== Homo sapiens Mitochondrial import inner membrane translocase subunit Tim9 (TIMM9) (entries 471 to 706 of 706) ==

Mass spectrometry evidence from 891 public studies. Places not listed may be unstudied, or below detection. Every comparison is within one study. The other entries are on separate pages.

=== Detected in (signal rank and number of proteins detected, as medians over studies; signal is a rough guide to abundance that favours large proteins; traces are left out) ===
HPAC cells | no. 2500 of 4300 (2 studies, 1700 to 3300)
craniopharyngioma | no. 2300 of 3600 (1 study)
A431/CCKBR cells | no. 2300 of 3500 (1 study)
temporal cortex | no. 2800 of 5300 (1 study)
A549 cells (Homo sapiens with Simian adenovirus Y25 with Severe acute respiratory syndrome coronavirus 2) | no. 3100 of 6400 (1 study)
pancreatic stroma | no. 2800 of 5300 (1 study)
293T cells (Homo sapiens with Severe acute respiratory syndrome coronavirus 2) | no. 3400 of 7600 (1 study)
KM12C cells | no. 3200 of 6800 (1 study)
enteroids | no. 3100 of 6300 (1 study)
SK-HEP-1 cells | no. 2300 of 3600 (1 study)
bronchial epithelial cells (Homo sapiens with Severe acute respiratory syndrome-related coronavirus) | no. 2900 of 5400 (1 study)
low-density neutrophils | no. 2200 of 3100 (1 study)
breast | no. 3200 of 6600 (2 studies, 2800 to 3500)
fibroblasts (Homo sapiens with human cytomegalovirus) | no. 3200 of 6600 (1 study)
OMM2.3 cells | no. 2200 of 3300 (1 study)
IGROV1 cells | no. 2800 of 5200 (1 study)
myoblasts | no. 2300 of 3400 (1 study)
A375 cells | no. 3100 of 6100 (9 studies, middle half 2600 to 3400)
A549-hACE2 cells | no. 3200 of 6700 (1 study)
iPSC-derived myoblasts | no. 3000 of 5700 (1 study)
CaOV3 cells | no. 2800 of 5000 (1 study)
Caco-2 cells | no. 2900 of 5200 (5 studies, 1700 to 3600)
lung endothelial cells | no. 3700 of 8500 (1 study)
OV81.2 cells | no. 3400 of 7200 (1 study)
kidney endothelial cells | no. 3700 of 8500 (1 study)
femoral artery | no. 2400 of 3600 (1 study)
cancer-associated fibroblasts | no. 3200 of 6400 (1 study)
colon cancer cells | no. 3100 of 6100 (1 study)
aortic valve | no. 2500 of 3800 (1 study)
KURAMOCHI cells | no. 2900 of 5100 (1 study)
ES-2 cells | no. 2800 of 4800 (1 study)
A375R cells | no. 3000 of 5600 (1 study)
SKOV3-IP1 cells | no. 3200 of 6300 (1 study)
SeAx cells | no. 2400 of 3500 (1 study)
nasal mucosa | no. 2600 of 4000 (1 study)
C3A cells | no. 2400 of 3400 (1 study)
LS1034 cells | no. 3600 of 7900 (1 study)
RC-K8 cells | no. 3700 of 7800 (1 study)
MCF7 and T47D cells | no. 3600 of 7400 (1 study)
MelJuSo cells | no. 3400 of 6700 (1 study)
pericytes | no. 3400 of 6500 (1 study)
AC16 cells | no. 3400 of 6500 (2 studies, 3300 to 3400)
IMR-90 cells | no. 3600 of 7500 (1 study)
LGG275 astrocytoma cells | no. 3100 of 5300 (1 study)
Calu-3 cells (Homo sapiens with Severe acute respiratory syndrome coronavirus 2) | no. 3600 of 7400 (2 studies, 2700 to 4600)
endothelial cells | no. 2800 of 4300 (1 study)
cultured cancer cells | no. 3900 of 8300 (1 study)
MOLT-4 cells | no. 3200 of 5600 (2 studies, 2900 to 3500)
HPNE cells | no. 3000 of 4900 (1 study)
A673 cells | no. 3400 of 6300 (1 study)
patient-derived glioblastoma cells | no. 2700 of 4100 (1 study)
SK-MEL-2 cells | no. 3500 of 6600 (1 study)
HFFF2 cells | no. 3600 of 6700 (1 study)
MRC-5 cells | no. 3000 of 4700 (2 studies, 2300 to 3700)
prostate cancer cells | no. 4000 of 8400 (2 studies, 1900 to 6100)
ARPE-19 cells | no. 4000 of 8300 (1 study)
OVSAHO cells | no. 3100 of 5000 (1 study)
OVCAR-8 cells | no. 3500 of 6300 (2 studies, 2900 to 4100)
GSC456 glioblastoma stem cells | no. 3700 of 7000 (1 study)
melanoma | no. 3500 of 6100 (2 studies, 2200 to 4700)
HepAD38 cells | no. 2900 of 4400 (1 study)
pancreatic neuroendocrine neoplasm | no. 3700 of 7000 (1 study)
MRC-5 cells (Homo sapiens with Simian adenovirus Y25 with Severe acute respiratory syndrome coronavirus 2) | no. 3400 of 5900 (1 study)
iPSC-derived neural cells | no. 4100 of 8300 (1 study)
medulloblastoma tumor | no. 4100 of 8300 (1 study)
SNU-423 cells | no. 3700 of 6600 (1 study)
carotid atherosclerotic plaque | no. 3000 of 4400 (1 study)
liver sinusoidal endothelial cells | no. 3800 of 6800 (1 study)
A549-hACE2 cells (Homo sapiens with Severe acute respiratory syndrome coronavirus 2) | no. 3700 of 6700 (1 study)
foreskin fibroblasts | no. 3900 of 7200 (1 study)
fibroblasts | no. 3800 of 7000 (4 studies, 2300 to 5000)
KM12SM cells | no. 3700 of 6700 (1 study)
SK-MEL-28 cells | no. 4800 of 11000 (1 study)
THP-1 macrophages (Homo sapiens with Vaccinia virus) | no. 3900 of 7200 (1 study)
glioblastoma cells | no. 3800 of 6800 (4 studies, 1700 to 4700)
embryoid bodies | no. 4000 of 7200 (1 study)
GAMG cells | no. 3900 of 7000 (2 studies, 3600 to 4200)
Panc 10.05 cells | no. 3500 of 5500 (1 study)
PNT1A cells | no. 3400 of 5300 (1 study)
cultured adipocytes | no. 3600 of 6000 (1 study)
LPS141 cells | no. 3800 of 6600 (1 study)
OCI-Ly1 cells | no. 4200 of 7900 (1 study)
T-REx-293 cells | no. 4000 of 7100 (2 studies, 3300 to 4700)
synovial membrane | no. 4000 of 7000 (1 study)
kidney tubular epithelial cells | no. 4600 of 9200 (1 study)
organotypic epidermis | no. 4000 of 6700 (1 study)
SW1463 cells | no. 4500 of 8600 (1 study)
HFFF-TERT fibroblasts (Homo sapiens with Human betaherpesvirus 5) | no. 4100 of 7000 (2 studies, 3700 to 4500)
KBM-7 cells | no. 4300 of 7500 (1 study)
testis | no. 3800 of 5700 (1 study)
K029A cells | no. 4000 of 6300 (1 study)
MEL202 R625G-DEG cells | no. 4500 of 7900 (1 study)
fibroblasts (Homo sapiens with Human betaherpesvirus 5) | no. 4200 of 6900 (1 study)
urothelial cells (Homo sapiens with BK polyomavirus) | no. 4400 of 7500 (1 study)
liver spheroids | no. 4000 of 5900 (1 study)
Huh7 cells (Homo sapiens with MERS coronavirus) | no. 4300 of 6900 (1 study)
LM2 cells | no. 4400 of 7400 (1 study)
urothelial cells | no. 4600 of 7500 (1 study)
iPSC-derived neuronal cells | no. 4700 of 7600 (1 study)
kidney tubulointerstitium | no. 4400 of 6800 (1 study)
TEX cells | no. 4500 of 6800 (1 study)
articular chondrocytes | no. 4700 of 7200 (1 study)
iPSC-derived astrocytes (Homo sapiens with JC polyomavirus) | no. 4800 of 7600 (1 study)
cholangiocytes | no. 4800 of 7500 (1 study)
renal proximal tubular epithelial cells | no. 4900 of 7500 (1 study)
Flp-In T-REx 293 cells | no. 5200 of 8300 (1 study)
HFFF-TERT fibroblasts (Homo sapiens with human cytomegalovirus) | no. 5000 of 7300 (1 study)
renal proximal tubular epithelial cells (Homo sapiens with BK polyomavirus) | no. 5000 of 7500 (1 study)
fibroblasts (Homo sapiens with Murine respirovirus) | no. 5000 of 7300 (1 study)
D283 Med cells | no. 5800 of 9600 (1 study)

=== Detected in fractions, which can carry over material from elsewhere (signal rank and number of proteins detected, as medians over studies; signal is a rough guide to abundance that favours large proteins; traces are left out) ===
K562 cells, mitochondria insoluble fraction | no. 150 of 2700 (1 study)
K562 cells, mitochondria | no. 210 of 3100 (1 study)
HCT116 cells, mitochondria | no. 240 of 2700 (1 study)
HEK293T cells, mitochondria | no. 250 of 2700 (2 studies, 83 to 420)
IMR-5 cells, plasma membrane | no. 350 of 4500 (1 study)
HAP1 cells, mitochondria | no. 310 of 2700 (1 study)
MDA-MB-231 cells, membranes | no. 420 of 4300 (1 study)
Kelly cells, plasma membrane | no. 400 of 3400 (1 study)
SK-N-AS cells, plasma membrane | no. 460 of 4400 (1 study)
SK-N-BE(2)-C cells, plasma membrane | no. 500 of 4900 (1 study)
neuroblastoma xenograft, plasma membrane | no. 540 of 4300 (1 study)
HEK293 cells, mitochondria | no. 520 of 3400 (5 studies, 46 to 1200)
K562 cells, mitochondria soluble fraction | no. 430 of 2200 (1 study)
SH-SY5Y cells, plasma membrane | no. 760 of 4600 (1 study)
HD-MB03 cells, nucleus | no. 520 of 2200 (1 study)
induced pluripotent stem cells, mitochondria-enriched membranes | no. 670 of 3300 (1 study)
MCF7 cells, membrane and organelle fraction | no. 510 of 1800 (1 study)
HEK293 cells, nucleoplasm | no. 840 of 3700 (2 studies, 800 to 880)
U2OS cells, mitochondria-enriched membranes | no. 870 of 3900 (1 study)
HEK293 cells, soluble fraction | no. 950 of 4300 (1 study)
engineered vascular tissue, soluble extract | no. 1400 of 8100 (1 study)
retina, lysis buffer extract | no. 1100 of 4400 (1 study)
PC-3 cells, membranes | no. 1200 of 4600 (1 study)
hippocampus, RIPA buffer extract | no. 1100 of 4200 (1 study)
U2OS cells, mitochondrial membranes | no. 1100 of 3600 (1 study)
NLF cells, plasma membrane | no. 1300 of 4300 (1 study)
NBL-S cells, plasma membrane | no. 1400 of 4800 (1 study)
spinal cord, synaptoneurosomes | no. 1600 of 5500 (1 study)

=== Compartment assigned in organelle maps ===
mitochondrion | U2OS cells, NCI-H2009 cells, NCI-H727 cells, Flp-In 293 cells, MRC-5 cells, fibroblasts, HFFF2 cells, HEK293 cells, THP-1 cells, iNeurons, iPSC-CMs, CFBE41o- cells, A549 cells

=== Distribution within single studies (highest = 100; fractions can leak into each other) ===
SK-BR-3 cells 100, LCC2 cells 86, BT-549 cells 75, HCC1937 cells 70, down to HCC1569 cells 47
KG-1a cells 100, PLB-985 cells 80, U-937 cells 74, SET-2 cells 71, down to ML-2 cells 33
MN-60 cells 100, ALL-PO cells 87, TMD5 cells 82, COG-LL-355h cells 81, down to SUP-B15 cells 41
KYSE-270 cells 100, TT cells 99, SU.86.86 cells 98, COR-L24 cells 48
SW1990 cells 100, AsPC-1 cells 48, HPAC cells 43, Panc 10.05 cells 34, down to MIA PaCa-2 cells 34
LNCaP cells 100, HepG2 cells 67, RKO cells 56, A549 cells 47, down to K562 cells 3
PH5CM-LTb1 cells 100, PH5CH-LTm cells 93, PH5CH cells 78, SNU-387 cells 66, down to HLF cells 25
MCF10A cells 100, BT-549 cells 74, MDA-MB-231 cells 40
fractions of MDA-MB-231 cells: motile vesicles 100, blebbisomes 71, large extracellular vesicles 19, small extracellular vesicles 1

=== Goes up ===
vemurafenib (24 h) vs untreated [human A375 melanoma cells]: 1.8x (n=3)
3D culture vs 2D adherent culture, control shGFP cells [human A673 Ewing sarcoma cells]: 1.6x (n=3)
neurons vs neural progenitor cells [cortical neurons differentiated from human induced pluripotent stem cells vs neural progenitor cells differentiated from human induced pluripotent stem cells]: 1.7x (n=6)
cortical organoids (IDMA medium) vs undifferentiated iPSCs [10-week cortical organoids differentiated from human induced pluripotent stem cells vs human induced pluripotent stem cells (UCLiOO017-A-1 line)]: 2.4x (n=3)
cortical organoids (BrainPhys medium) vs undifferentiated iPSCs [10-week cortical organoids differentiated from human induced pluripotent stem cells vs human induced pluripotent stem cells (UCLiOO017-A-1 line)]: 2.3x (n=3)
STM METTL3 inhibitor vs DMSO [cultured human cells]: 1.4x (n=4)
conversion into adipocyte-like cells vs non-converted fibroblasts [normal human dermal fibroblasts cultured in vitro]: 2.6x (n=6)
STIL vs FOXJ1-negative epithelium [laser-microdissected epithelial cells from human fallopian tube lesions and high-grade serous carcinoma]: 1.6x (n=8)
HSV-1 infection 48 h vs 0 h [human gingival fibroblasts cultured in vitro]: 1.7x (n=3)
YRDC knockdown vs control knockdown, both in high threonine medium [human GSC456 glioblastoma stem cells]: 1.3x (n=4)
40 µM berberine vs DMSO control [human HCT116 colon cancer cells]: 2.1x (n=3, technical repeats)
E326K GCase overexpression vs empty vector [human Flp-In T-REx HEK293 cells inducibly expressing V5-FLAG-tagged GCase or empty vector]: 1.4x (n=2)
cycloheximide (100 µg/ml, 24 h) vs DMSO [human HEK293 cells]: 1.3x (n=3)
narciclasine (24 h) vs DMSO [human HMC3 microglial cells]: 2.4x (n=3)
Torin2 (24 h) vs DMSO [human HMC3 microglial cells]: 1.9x (n=3)
PHD2 and GSTP1 double knockout vs control [human HT29 colorectal cancer cells]: 1.9x (n=3)
MERS-CoV infection (24 h) vs mock [human Huh7 hepatoma cells]: 1.6x (n=3)
SARS-CoV infection (24 h) vs mock [human Huh7 hepatoma cells]: 2.1x (n=3)
Inflachromene (5 days) vs untreated [proliferative early-passage human IMR90 lung fibroblasts]: 2.3x (n=3)
day 4 vs day 0 of neuronal differentiation [H9 human embryonic stem cells differentiating into induced neurons by NGN2 induction]: 1.4x (n=2)
day 6 vs day 0 of neuronal differentiation [H9 human embryonic stem cells differentiating into induced neurons by NGN2 induction]: 1.6x (n=2)
day 60 vs day 5 of maturation, wild type [human iPSC-derived cardiomyocytes]: 4.6x (n=3)
day 7 of differentiation vs day 0 iPSCs [human Ff-I01 iPSCs differentiated into hepatocyte-like cells in 2D culture]: 1.6x (n=3)
day 11 of differentiation vs day 0 iPSCs [human Ff-I01 iPSCs differentiated into hepatocyte-like cells in 2D culture]: 1.4x (n=3)
day 13 of differentiation vs day 0 iPSCs [human Ff-I01 iPSCs differentiated into hepatocyte-like cells in 2D culture]: 1.8x (n=3)
day 17 of differentiation vs day 0 iPSCs [human Ff-I01 iPSCs differentiated into hepatocyte-like cells in 2D culture]: 3.6x (n=2)
day 21 of differentiation vs day 0 iPSCs [human Ff-I01 iPSCs differentiated into hepatocyte-like cells in 2D culture]: 2.2x (n=3)
pitavastatin (24 h) vs DMSO, in BRAF-inhibitor resistant cells [human K029A melanoma cells]: 1.7x (n=3)
IFNγ (250 U/ml, 48 h) vs untreated [human MD55A3 melanoma cells]: 2.7x (n=2)
formalin-fixed paraffin-embedded vs fresh frozen preservation [WHO grade I meningioma tumour tissue from patients]: 2.7x (n=8)
JPH203 vs untreated [human MIA PaCa-2 pancreatic cancer cells]: 1.4x (n=3)
E14 (1 µM, 18 h) vs DMSO [human MM.1S multiple myeloma cells]: 2.2x (n=4)
day 59 duct-like organoids vs day 13 pancreatic progenitors [pancreatic cells differentiated in vitro from human embryonic stem cell line HUES8]: 1.5x (n=3)
500 nM brequinar (7 days) vs DMSO [human PaTu-8902 pancreatic cancer cells]: 1.7x (n=3)
5 uM brequinar (7 days) vs DMSO [human PaTu-8902 pancreatic cancer cells]: 3.2x (n=3)
10 µM TBBPS vs DMSO (8 days) [in vitro differentiated human SGBS adipocytes]: 1.8x (n=4)
retinoic acid in 10% FBS for 6 days vs undifferentiated [human SH-SY5Y neuroblastoma cells]: 1.7x (n=3)
differentiation for 10 days vs undifferentiated, wild type [human SH-SY5Y neuroblastoma cells]: 3.2x (n=3)
long-term endurance training vs untrained, in men [vastus lateralis skeletal muscle of adult men]: 1.4x (n=9)
MPP8 knockout vs non-targeting control [human SK-N-BE2 neuroblastoma cells expressing Cas9]: 1.5x (n=3)
FB23-2 (8 µM, 24 h) vs DMSO [patient-derived SU-DIPGXIII diffuse midline glioma cells]: 2.2x (n=3)
oxaliplatin vs untreated, both with scramble siRNA [human SW620 colorectal cancer cells]: 2.2x (n=3)
oxaliplatin vs untreated, both with OGT knockdown [human SW620 colorectal cancer cells]: 1.8x (n=3)
MVA infection (12 h) vs mock-infected (12 h) [PMA-differentiated human THP-1 macrophages]: 1.4x (n=2)
MVA infection with cytosine arabinoside (12 h) vs mock-infected (12 h) [PMA-differentiated human THP-1 macrophages]: 1.4x (n=2)
reconditioning with whole blood vs decellularized [tissue-engineered human veins]: 1.6x (n=15)

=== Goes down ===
SARS-CoV-2 infection vs mock infection, both with DMSO [human A549-hACE2 cells]: 1.3x (n=2)
TGS1 knockdown vs control shRNA [human acute myeloid leukaemia cells]: 1.8x (n=3)
EBV infection (4 days) vs uninfected [primary B cells isolated from human peripheral blood and cultured]: 1.6x (n=3)
EBV infection (7 days) vs uninfected [primary B cells isolated from human peripheral blood and cultured]: 1.6x (n=3)
EBV infection (14 days) vs uninfected [primary B cells isolated from human peripheral blood and cultured]: 1.5x (n=3)
EBV infection (28 days) vs uninfected [primary B cells isolated from human peripheral blood and cultured]: 1.6x (n=3)
PIM3 overexpression vs empty vector control [stably transduced human cultured cells]: 2.3x (n=3)
embryoid body differentiation vs undifferentiated stem cells [embryoid bodies differentiated from human HS980 embryonic stem cells vs human HS980 embryonic stem cells]: 1.4x (n=3)
TGFB1 (10 ng/mL, 48 h) vs untreated [human HCCLM3 hepatocellular carcinoma cells]: 1.6x (n=3)
AAV5 triple transfection (72 h) vs mock transfection [human FreeStyle 293-F (HEK293) suspension cells]: 2x (n=3)
MG132 vs DMSO in cysteine-free medium [human HEK293T cells]: 1.7x (n=4)
HNF4A DNA-binding domain deletion vs wild type, at day 9 [hepatic progenitor cells (day 9 of differentiation) derived from human embryonic stem cells]: 1.5x (n=4)
serum-free substitute vs fetal bovine serum at seeding, 3 weeks culture [3D spheroids of primary human hepatocytes]: quantified only in FBS week 3 (n=4)
ionizing radiation-induced senescence vs proliferating cells [human hTERT RPE-1 retinal pigment epithelial cells]: 1.5x (n=4)
FAM134A/C double knockout vs wild type [day-12 induced neurons derived from human H9 embryonic stem cells]: 1.5x (n=3)
MYLIP knockdown vs non-targeting control [lysosomes isolated by Lyso-IP from human K562 CRISPRi cells (total lysosomal extract)]: 1.5x (n=3)
LIN28A overexpression vs empty vector [human K562 cells stably transduced with a lentiviral vector]: 1.3x (n=3)
co-culture with neural progenitor cells vs spheroids alone [human MCF-7 breast cancer cells FACS-sorted from 3D spheroids]: 2.3x (n=4)
tamoxifen-resistant (TAMR) vs parental, both serum-starved and unstimulated [human MCF7 breast cancer cells]: 1.9x (n=3)
palbociclib (7 days) vs DMSO, in serum-containing medium [human MDA-MB-231 breast cancer cells]: 1.4x (n=2)
MDA-MB-231 triple-negative breast cancer cells vs non-tumorigenic MCF-10A cells [human MDA-MB-231 breast cancer cells vs human MCF-10A breast epithelial cells]: 2.5x (n=9)
pancreatic ductal adenocarcinoma vs normal [formalin-fixed paraffin-embedded pancreas tissue from people]: 1.8x (n=9)
48 h after enzymatic dissociation vs undissociated monolayer [human induced pluripotent stem cell-derived retinal pigment epithelium monolayers]: 1.5x (n=3)
palbociclib alone (enlarged) vs palbociclib plus Torin1 for 6 days [human RPE1 cells arrested in G1 with palbociclib]: 1.7x (n=3)
2 days after wounding vs 1 day after wounding [full-thickness skin biopsies from leg wounds of healthy older adults]: 1.6x (n=14)
7 days after wounding vs 1 day after wounding [full-thickness skin biopsies from leg wounds of healthy older adults]: 1.5x (n=14)
temozolomide for 6 days vs untreated [human U251 glioblastoma cells under continuous temozolomide treatment]: 2.1x (n=5)
TBXT-inhibiting DARPin D4 vs control DARPin E3_5, both with non-targeting sgRNA [human UM-Chor1 chordoma cells expressing Cas9]: 1.9x (n=3)

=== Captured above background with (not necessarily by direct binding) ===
TMEM126A-Flag pull-down vs wild-type control, digitonin [anti-FLAG pull-downs from human cultured cells]: quantified only in TMEM126A-Flag Dig (n=3)
FLAG-BAD pull-down vs empty vector pull-down [anti-FLAG pull-downs from human HCT116 colon cancer cells]: 3.5x (n=6)
Flag-OCIAD2 pull-down vs control [anti-FLAG pull-downs from human HEK293 cells]: 4.2x (n=3)
FLAG-SFXN4 pull-down vs control pull-down [anti-FLAG pull-downs from human HEK293 cells]: quantified only in FLAG-SFXN4 (n=3)
APEX2-ULK1-K46I vs APEX2 alone, both tethered to mitochondria [APEX2 proximity-labelling streptavidin pull-downs from human U2OS Flp-In T-REx cells expressing mitochondria-anchored FRB-FIS1]: quantified only in ULK1 K46I (n=3)

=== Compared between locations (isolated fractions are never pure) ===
membrane/organelle fraction vs cytosol, resting cells [Homo sapiens CD4+ T cells]: 4.4x higher (n=3)
cultured fibroblasts vs cultured keratinocytes [Homo sapiens]: 2.7x lower (n=5)
HepG2 cells vs PH5CH hepatocytes [Homo sapiens]: 2x lower (n=3)
HT-29 cells vs iPSCs [Homo sapiens]: 1.5x higher (n=3)
liver sinusoidal endothelial cells vs hepatocytes [Homo sapiens]: 2.5x lower (n=3)
MoVes vs small EVs [extracellular vesicles from human MDA-MB-231 breast cancer cells]: 83x higher (n=3)
hSYN1::dTomato+ neurons vs SOX2::EGFP+ progenitors at day 60 [Homo sapiens]: 1.4x higher (n=3)
hSYN1::dTomato+ neurons vs SOX2::EGFP+ progenitors at day 90 [Homo sapiens]: 1.7x higher (n=3)
hSYN1::dTomato+ neurons vs SOX2::EGFP+ progenitors at day 120 [Homo sapiens]: 1.7x higher (n=3)